== EGM_12423 (Mitochondrial fission 1 protein) in Macaca fascicularis ==

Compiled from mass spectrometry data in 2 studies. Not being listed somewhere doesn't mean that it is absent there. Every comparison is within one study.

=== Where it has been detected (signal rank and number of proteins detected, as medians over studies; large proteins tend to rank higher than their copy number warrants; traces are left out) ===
  cerebral cortex [rank 600 of 5300 (1 study)]
  spinal cord [rank 640 of 5200 (1 study)]
  liver [rank 1000 of 4300 (1 study)]